== Sus scrofa CRIP2 Cysteine-rich protein 2 ==

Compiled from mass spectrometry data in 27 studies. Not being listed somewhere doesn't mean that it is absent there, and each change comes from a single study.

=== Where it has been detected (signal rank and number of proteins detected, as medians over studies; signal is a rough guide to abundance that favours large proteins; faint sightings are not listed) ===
lung — #34 of 2800 (2 studies, 16 to 53)
heart — #83 of 2400 (1 study)
lung — #140 of 4200 (2 studies, 110 to 180)
heart left ventricle — #110 of 2400 (2 studies, 110 to 120)
lung lower lobe — #130 of 3200 (1 study)
lung upper lobe — #170 of 2900 (1 study)
glomerulus — #330 of 1400 (1 study)
cerebral cortex — #620 of 4600 (1 study)
airway leukocytes — #510 of 2400 (1 study)
caudate nucleus — #830 of 5100 (1 study)
IPEC-J2 cells (Sus scrofa with Salmonella enterica) — #640 of 2100 (1 study)
pituitary gland — #1100 of 6400 (1 study)
pancreas — #1500 of 6500 (2 studies, 880 to 2100)
IPEC-J2 cells — #870 of 2000 (1 study)
endometrium — #1400 of 5100 (1 study)
liver — #1300 of 3700 (2 studies, 1000 to 1500)
longissimus dorsi muscle — #1500 of 5100 (1 study)
pancreatic ductal organoids — #2500 of 8300 (1 study)
breast — #1300 of 2200 (1 study)
kidney — #1800 of 3300 (1 study)
anterior pituitary cells — #2800 of 6400 (1 study)
duodenum — #2300 of 3500 (1 study)

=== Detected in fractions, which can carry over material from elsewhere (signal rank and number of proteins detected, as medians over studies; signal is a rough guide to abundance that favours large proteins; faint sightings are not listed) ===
stomach, decellularized extracellular matrix — #120 of 660 (1 study)
heart, extracellular matrix — #140 of 530 (1 study)
seminal plasma, extracellular vesicles — #360 of 1700 (1 study)

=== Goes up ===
360 days vs 60 days of age — backfat of Ningxiang barrow pigs — 1.5-fold (n=3)

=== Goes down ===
6 months vs 0 months old, large-body Lijiang pigs — longissimus dorsi muscle of large-body Lijiang pigs — 1.8-fold (n=3)
6 months vs 0 months old, small-body Lijiang pigs — longissimus dorsi muscle of small-body Lijiang pigs — 1.6-fold (n=3)